## PC O-18:3_22:6

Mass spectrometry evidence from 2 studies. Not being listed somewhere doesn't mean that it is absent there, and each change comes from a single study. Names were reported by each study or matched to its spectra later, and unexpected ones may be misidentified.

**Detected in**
- kidney (Mus musculus) | 1 study
- heart (Mus musculus) | 1 study

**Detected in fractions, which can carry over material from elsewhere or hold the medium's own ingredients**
- heart, mitochondria (Mus musculus) | 1 study